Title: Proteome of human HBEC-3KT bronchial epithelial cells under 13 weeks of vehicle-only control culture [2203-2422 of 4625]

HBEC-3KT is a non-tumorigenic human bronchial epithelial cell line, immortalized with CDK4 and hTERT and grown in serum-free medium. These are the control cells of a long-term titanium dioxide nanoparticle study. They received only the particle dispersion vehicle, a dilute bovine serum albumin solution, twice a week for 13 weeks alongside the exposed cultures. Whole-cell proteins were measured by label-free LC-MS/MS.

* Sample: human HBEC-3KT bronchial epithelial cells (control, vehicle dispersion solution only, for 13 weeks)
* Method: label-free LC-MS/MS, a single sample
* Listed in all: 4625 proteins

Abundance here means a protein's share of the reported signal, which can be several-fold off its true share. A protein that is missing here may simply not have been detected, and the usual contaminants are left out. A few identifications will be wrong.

NAGK (N-acetyl-D-glucosamine kinase): 26 ppm; COX7A2 (Cytochrome c oxidase subunit 7A2, mitochondrial): 26 ppm; GAK (Cyclin-G-associated kinase): 26 ppm; CDYL (Chromodomain Y-like protein): 26 ppm; LEMD2 (LEM domain-containing protein 2): 26 ppm; PROSER2 (Proline and serine-rich protein 2): 26 ppm; ZPR1 (Zinc finger protein ZPR1): 25 ppm; MRPL41 (Large ribosomal subunit protein mL41): 25 ppm; FBXO22 (F-box only protein 22): 25 ppm; TIMM50 (Mitochondrial import inner membrane translocase subunit TIM50): 25 ppm; ATP8A2 (Phospholipid-transporting ATPase IB): 25 ppm.
PROCR (Endothelial protein C receptor): 25 ppm; AARSD1 (Alanyl-tRNA editing protein Aarsd1): 25 ppm; DIMT1 (Dimethyladenosine transferase): 25 ppm; MRPS27 (Small ribosomal subunit protein mS27): 25 ppm; TNPO2 (Transportin-2): 25 ppm; SGMS1 (Phosphatidylcholine:ceramide cholinephosphotransferase 1): 25 ppm; GCLM (Glutamate--cysteine ligase regulatory subunit): 25 ppm; GTF3C1 (General transcription factor 3C polypeptide 1): 25 ppm; RABL6 (Rab-like protein 6): 25 ppm; BAZ1B (Tyrosine-protein kinase BAZ1B): 25 ppm; NTPCR (Cancer-related nucleoside-triphosphatase): 25 ppm.
H1-0 (Histone H1.0): 25 ppm; KIAA1671 (Uncharacterized protein KIAA1671): 25 ppm; EPS15L1 (Epidermal growth factor receptor substrate 15-like 1): 25 ppm; COPS7A (COP9 signalosome complex subunit 7a): 25 ppm; TRMT6 (tRNA (adenine(58)-N(1))-methyltransferase non-catalytic subunit TRM6): 25 ppm; B2M (Beta-2-microglobulin): 25 ppm; NUMB (Protein numb homolog): 25 ppm; SUN2 (SUN domain-containing protein 2): 25 ppm; NDUFAB1 (Acyl carrier protein, mitochondrial): 25 ppm; CCDC86 (Coiled-coil domain-containing protein 86): 25 ppm; IWS1 (Protein IWS1 homolog): 25 ppm.
CPSF2 (Cleavage and polyadenylation specificity factor subunit 2): 25 ppm; CISD1 (CDGSH iron-sulfur domain-containing protein 1): 25 ppm; POLD1 (DNA polymerase delta catalytic subunit): 25 ppm; SUN1 (SUN domain-containing protein 1): 25 ppm; YARS2 (Tyrosine--tRNA ligase, mitochondrial): 25 ppm; LSM2 (U6 snRNA-associated Sm-like protein LSm2): 25 ppm; EIF2B2 (Translation initiation factor eIF2B subunit beta): 25 ppm; UBE3A (Ubiquitin-protein ligase E3A): 25 ppm; NSF (Vesicle-fusing ATPase): 25 ppm; NOTCH1 (Neurogenic locus notch homolog protein 1): 25 ppm; MAGT1 (Dolichyl-diphosphooligosaccharide--protein glycosyltransferase subunit MAGT1): 25 ppm.
KIF20A (Kinesin-like protein KIF20A): 25 ppm; MRPL3 (Large ribosomal subunit protein uL3m): 25 ppm; UHRF1 (E3 ubiquitin-protein ligase UHRF1): 25 ppm; DRAP1 (Dr1-associated corepressor): 25 ppm; FAH (Fumarylacetoacetase): 25 ppm; ALDH1A1 (Aldehyde dehydrogenase 1A1): 24 ppm; PPAN (Suppressor of SWI4 1 homolog): 24 ppm; DIDO1 (Death-inducer obliterator 1): 24 ppm; SIPA1L1 (Signal-induced proliferation-associated 1-like protein 1): 24 ppm; MBOAT7 (Membrane-bound acylglycerophosphatidylinositol O-acyltransferase MBOAT7): 24 ppm; MPI (Mannose-6-phosphate isomerase): 24 ppm.
RNF123 (E3 ubiquitin-protein ligase RNF123): 24 ppm; ACAD9 (Complex I assembly factor ACAD9, mitochondrial): 24 ppm; ZNF638 (Zinc finger protein 638): 24 ppm; PXDN (Peroxidasin homolog): 24 ppm; TBC1D9B (TBC1 domain family member 9B): 24 ppm; RPL7L1 (Ribosomal protein uL30-like): 24 ppm; ABCF3 (ATP-binding cassette sub-family F member 3): 24 ppm; FDXR (NADPH:adrenodoxin oxidoreductase, mitochondrial): 24 ppm; USP15 (Ubiquitin carboxyl-terminal hydrolase 15): 24 ppm; HS1BP3 (HCLS1-binding protein 3): 24 ppm; DOCK7 (Dedicator of cytokinesis protein 7): 24 ppm.
SMARCB1 (SWI/SNF-related matrix-associated actin-dependent regulator of chromatin subfamily B member 1): 24 ppm; SLC25A22 (Mitochondrial glutamate carrier 1): 24 ppm; WDR5 (WD repeat-containing protein 5): 24 ppm; PTP4A2/PTP4A1 (Protein tyrosine phosphatase type IVA 2): 24 ppm; NUDCD2 (NudC domain-containing protein 2): 24 ppm; SNX12 (Sorting nexin-12): 24 ppm; ILVBL (2-hydroxyacyl-CoA lyase 2): 24 ppm; FAM3C (Protein FAM3C): 24 ppm; EXOSC4 (Exosome complex component RRP41): 24 ppm; DOHH (Deoxyhypusine hydroxylase): 24 ppm; HSPA14 (Heat shock 70 kDa protein 14): 24 ppm.
AQR (RNA helicase aquarius): 24 ppm; MTCH1 (Mitochondrial carrier homolog 1): 24 ppm; GNG12 (Guanine nucleotide-binding protein G(I)/G(S)/G(O) subunit gamma-12): 24 ppm; GTF2F1 (General transcription factor IIF subunit 1): 24 ppm; FKBP9 (Peptidyl-prolyl cis-trans isomerase FKBP9): 24 ppm; YES1 (Tyrosine-protein kinase Yes): 24 ppm; MRPL45 (Large ribosomal subunit protein mL45): 24 ppm; EXT2 (Exostosin-2): 24 ppm; GOLGA3 (Golgin subfamily A member 3): 24 ppm; NFS1 (Cysteine desulfurase): 24 ppm; FIP1L1 (Pre-mRNA 3'-end-processing factor FIP1): 24 ppm.
NOB1 (RNA-binding protein NOB1): 23 ppm; PCCA (Propionyl-CoA carboxylase alpha chain, mitochondrial): 23 ppm; FASTKD2 (FAST kinase domain-containing protein 2, mitochondrial): 23 ppm; NUDCD1 (NudC domain-containing protein 1): 23 ppm; UQCRFS1 (Cytochrome b-c1 complex subunit Rieske, mitochondrial): 23 ppm; MDC1 (Mediator of DNA damage checkpoint protein 1): 23 ppm; SPR (Sepiapterin reductase): 23 ppm; LAS1L (Ribosomal biogenesis protein LAS1L): 23 ppm; ANK3 (Ankyrin-3): 23 ppm; THADA (tRNA (32-2'-O)-methyltransferase regulator THADA): 23 ppm; UPP1 (Uridine phosphorylase 1): 23 ppm.
FXR2 (RNA-binding protein FXR2): 23 ppm; GDF15 (Growth/differentiation factor 15): 23 ppm; NAPG (Gamma-soluble NSF attachment protein): 23 ppm; SERPINB13 (Serpin B13): 23 ppm; SPCS3 (Signal peptidase complex subunit 3): 23 ppm; PPP1R14C (Protein phosphatase 1 regulatory subunit 14C): 23 ppm; NDUFS4 (NADH dehydrogenase [ubiquinone] iron-sulfur protein 4, mitochondrial): 23 ppm; HEXIM1 (Protein HEXIM1): 23 ppm; WDR55 (WD repeat-containing protein 55): 23 ppm; EPS15 (Epidermal growth factor receptor substrate 15): 23 ppm; KIFBP (KIF-binding protein): 23 ppm.
RCN2 (Reticulocalbin-2): 23 ppm; SLC30A1 (Proton-coupled zinc antiporter SLC30A1): 23 ppm; WASF2 (Actin-binding protein WASF2): 23 ppm; NDUFB3 (NADH dehydrogenase [ubiquinone] 1 beta subcomplex subunit 3): 23 ppm; DNAAF5 (Dynein axonemal assembly factor 5): 23 ppm; CUL4B (Cullin-4B): 23 ppm; SNRPG/SNRPGP15 (Small nuclear ribonucleoprotein G): 23 ppm; SAFB2 (Scaffold attachment factor B2): 23 ppm; BROX (BRO1 domain-containing protein BROX): 23 ppm; TATDN1 (Deoxyribonuclease TATDN1): 23 ppm; RASA1 (Ras GTPase-activating protein 1): 23 ppm.
UBQLN4 (Ubiquilin-4): 23 ppm; GUK1 (Guanylate kinase): 23 ppm; NLE1 (Notchless protein homolog 1): 23 ppm; JUNB (Transcription factor JunB): 23 ppm; SRSF5 (Serine/arginine-rich splicing factor 5): 23 ppm; CPA4 (Carboxypeptidase A4): 22 ppm; NUDT2 (Bis(5'-nucleosyl)-tetraphosphatase [asymmetrical]): 22 ppm; SART1 (U4/U6.U5 tri-snRNP-associated protein 1): 22 ppm; MXRA7 (Matrix-remodeling-associated protein 7): 22 ppm; STAM2 (Signal transducing adapter molecule 2): 22 ppm; ARMT1 (Damage-control phosphatase ARMT1): 22 ppm.
PLEKHG3 (Pleckstrin homology domain-containing family G member 3): 22 ppm; SEC24B (Protein transport protein Sec24B): 22 ppm; PRKCI (Protein kinase C iota type): 22 ppm; AMOTL1 (Angiomotin-like protein 1): 22 ppm; SMAD3 (Mothers against decapentaplegic homolog 3): 22 ppm; NENF (Neudesin): 22 ppm; SOWAHC (Ankyrin repeat domain-containing protein SOWAHC): 22 ppm; ALDH4A1 (Delta-1-pyrroline-5-carboxylate dehydrogenase, mitochondrial): 22 ppm; CD2BP2 (CD2 antigen cytoplasmic tail-binding protein 2): 22 ppm; NIPSNAP1 (Protein NipSnap homolog 1): 22 ppm; HIBCH (3-hydroxyisobutyryl-CoA hydrolase, mitochondrial): 22 ppm.
PRPF3 (U4/U6 small nuclear ribonucleoprotein Prp3): 22 ppm; PRP4K (Serine/threonine-protein kinase PRP4 homolog): 22 ppm; MRPL48 (Large ribosomal subunit protein mL48): 22 ppm; CRYZ (Quinone oxidoreductase): 22 ppm; UTP18 (U3 small nucleolar RNA-associated protein 18 homolog): 22 ppm; MRPL17 (Large ribosomal subunit protein bL17m): 22 ppm; RFC4 (Replication factor C subunit 4): 22 ppm; MIPEP (Mitochondrial intermediate peptidase): 22 ppm; TSG101 (Tumor susceptibility gene 101 protein): 22 ppm; NRBP1 (Nuclear receptor-binding protein): 22 ppm; CCDC50 (Coiled-coil domain-containing protein 50): 22 ppm.
DHX36 (ATP-dependent DNA/RNA helicase DHX36): 22 ppm; EMC8 (ER membrane protein complex subunit 8): 22 ppm; MAN1A1 (Mannosyl-oligosaccharide 1,2-alpha-mannosidase IA): 22 ppm; DERPC (Decreased expression in renal and prostate cancer protein): 22 ppm; STK4 (Serine/threonine-protein kinase 4): 22 ppm; PPP2R5E (Serine/threonine-protein phosphatase 2A 56 kDa regulatory subunit epsilon isoform): 22 ppm; ZRANB2 (Zinc finger Ran-binding domain-containing protein 2): 22 ppm; NELFA (Negative elongation factor A): 22 ppm; DRG2 (Developmentally-regulated GTP-binding protein 2): 22 ppm; PTGFRN (Prostaglandin F2 receptor negative regulator): 22 ppm; SCRN1 (Secernin-1): 22 ppm.
GOSR2 (Golgi SNAP receptor complex member 2): 22 ppm; ACADM (Medium-chain specific acyl-CoA dehydrogenase, mitochondrial): 22 ppm; NOL3 (Nucleolar protein 3): 21 ppm; SF3B4 (Splicing factor 3B subunit 4): 21 ppm; LIMD1 (LIM domain-containing protein 1): 21 ppm; NCSTN (Nicastrin): 21 ppm; LARP4B (La-related protein 4B): 21 ppm; NDUFS6 (NADH dehydrogenase [ubiquinone] iron-sulfur protein 6, mitochondrial): 21 ppm; COMMD9 (COMM domain-containing protein 9): 21 ppm; CEP170B (Centrosomal protein of 170 kDa protein B): 21 ppm; RAB38 (Ras-related protein Rab-38): 21 ppm.
STXBP3 (Syntaxin-binding protein 3): 21 ppm; ELOVL5 (Very long chain fatty acid elongase 5): 21 ppm; DHRS4 (Dehydrogenase/reductase SDR family member 4): 21 ppm; CCDC137 (Coiled-coil domain-containing protein 137): 21 ppm; PARN (Poly(A)-specific ribonuclease PARN): 21 ppm; PIGS (GPI-anchor transamidase component PIGS): 21 ppm; UQCR10 (Cytochrome b-c1 complex subunit 9): 21 ppm; ATP2C1 (Calcium-transporting ATPase type 2C member 1): 21 ppm; ARFIP2 (Arfaptin-2): 21 ppm; TCHH (Trichohyalin): 21 ppm; SURF4 (Surfeit locus protein 4): 21 ppm.
MFN2 (Mitofusin-2): 21 ppm; SDF2L1 (Stromal cell-derived factor 2-like protein 1): 21 ppm; MAN2B1 (Lysosomal alpha-mannosidase): 21 ppm; RTF2 (Replication termination factor 2): 21 ppm; PVR (Poliovirus receptor): 21 ppm; CIT (Citron Rho-interacting kinase): 21 ppm; STK39 (STE20/SPS1-related proline-alanine-rich protein kinase): 21 ppm; PLCG1 (1-phosphatidylinositol 4,5-bisphosphate phosphodiesterase gamma-1): 21 ppm; UTP6 (U3 small nucleolar RNA-associated protein 6 homolog): 21 ppm; CMAS (N-acylneuraminate cytidylyltransferase): 21 ppm; CPSF1 (Cleavage and polyadenylation specificity factor subunit 1): 21 ppm.
NDUFA12 (NADH dehydrogenase [ubiquinone] 1 alpha subcomplex subunit 12): 21 ppm; FAM184B (Protein FAM184B): 21 ppm; ENDOD1 (Endonuclease domain-containing 1 protein): 21 ppm; FXN (Frataxin, mitochondrial): 21 ppm; DIP2B (Disco-interacting protein 2 homolog B): 21 ppm; CMBL (Carboxymethylenebutenolidase homolog): 21 ppm; GALNT1 (Polypeptide N-acetylgalactosaminyltransferase 1): 21 ppm; RNMT (mRNA cap guanine-N(7) methyltransferase): 21 ppm; HNRNPLL (Heterogeneous nuclear ribonucleoprotein L-like): 21 ppm; NDUFB8 (NADH dehydrogenase [ubiquinone] 1 beta subcomplex subunit 8, mitochondrial): 21 ppm; NDUFA13 (NADH dehydrogenase [ubiquinone] 1 alpha subcomplex subunit 13): 21 ppm.
RAD21 (Double-strand-break repair protein rad21 homolog): 21 ppm; BUD31 (Protein BUD31 homolog): 21 ppm; KDM3B (Lysine-specific demethylase 3B): 21 ppm; PAPOLA (Poly(A) polymerase alpha): 20 ppm; RNF40 (E3 ubiquitin-protein ligase BRE1B): 20 ppm; LAMTOR3 (Ragulator complex protein LAMTOR3): 20 ppm; TKFC (Triokinase/FMN cyclase): 20 ppm; MRPS11 (Small ribosomal subunit protein uS11m): 20 ppm; STRN4 (Striatin-4): 20 ppm; AAMP (Angio-associated migratory cell protein): 20 ppm; CHMP3 (Charged multivesicular body protein 3): 20 ppm.